Salmo salar trf Serotransferrin

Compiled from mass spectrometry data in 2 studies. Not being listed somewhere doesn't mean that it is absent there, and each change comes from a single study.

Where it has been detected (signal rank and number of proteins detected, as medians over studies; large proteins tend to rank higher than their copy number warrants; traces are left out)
pituitary gland  rank 47 of 9400 (1 study)
telencephalon  rank 110 of 9700 (1 study)
optic tectum  rank 160 of 9400 (1 study)
medulla oblongata  rank 160 of 9100 (1 study)
cerebellum  rank 180 of 9300 (1 study)
foodcrust  rank 49 of 190 (1 study)